Arabidopsis thaliana rof2 mutant versus wild-type seedlings after heat acclimation

ROF2 (FKBP65) is a heat-inducible FK506-binding peptidyl-prolyl isomerase related to ROF1, and it is involved in the plant heat stress response. Whole seedlings of a rof2 mutant and of wild type were grown for 3 days at 22 °C and then exposed to 37 °C for 4.5 h.

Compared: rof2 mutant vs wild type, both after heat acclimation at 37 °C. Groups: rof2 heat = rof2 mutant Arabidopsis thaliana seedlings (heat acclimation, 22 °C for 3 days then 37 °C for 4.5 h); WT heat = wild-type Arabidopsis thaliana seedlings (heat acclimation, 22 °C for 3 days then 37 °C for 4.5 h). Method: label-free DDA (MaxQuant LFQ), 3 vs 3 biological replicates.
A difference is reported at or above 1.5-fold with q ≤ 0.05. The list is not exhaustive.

Of 2126 proteins tested, none was higher and 16 lower in “rof2 heat” than in “WT heat”.

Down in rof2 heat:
- FKBP65 Peptidyl-prolyl cis-trans isomerase FKBP65 [Q9FJL3]  48×, q=0.02
- F9D12.8 F9D12.8 protein [O81493]  4.8×, q=0.01
- DSI-1VOC Dessication-induced 1VOC superfamily protein [Q9LQP1]  3.9×, q=0.02
- DVR Divinyl chlorophyllide a 8-vinyl-reductase, chloroplastic [Q1H537]  3.8×, q=0.01

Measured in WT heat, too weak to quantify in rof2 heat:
- JAL33 Jacalin-related lectin 33 [O04311]  3/3 replicates
- LEA Probable dehydrin LEA [Q96261]  3/3 replicates
- T23J7.130 Aldose 1-epimerase [Q9STT3]  3/3 replicates
- RPS27D Small ribosomal subunit protein eS27w [Q8L953]  3/3 replicates
- RPL18B Large ribosomal subunit protein eL18y [P42791]  3/3 replicates
- At1g58270 Expressed protein [Q8L7C1]  3/3 replicates
- EMB3147 EMBRYO DEFECTIVE 3147 [Q8RU07]  3/3 replicates
- RPP2D Large ribosomal subunit protein P2w [Q9LXM8]  3/3 replicates
- DL4250W At4g16450 [Q84W12]  3/3 replicates
- EXL2/EXL4 Protein EXORDIUM-like 2 [Q9FE06]  3/3 replicates
- VHA-G2 V-type proton ATPase subunit G2 [O82629]  3/3 replicates
- HMGB4 High mobility group B protein 4 [Q42344]  3/3 replicates

FKBP65, the ROF2 protein, is nearly 50-fold lower in the mutant. Several ribosomal proteins, a dehydrin-like LEA protein and a jacalin-related lectin were detected only in wild type, while the chlorophyll biosynthesis enzyme divinyl chlorophyllide a 8-vinyl-reductase is about 4-fold lower in the mutant.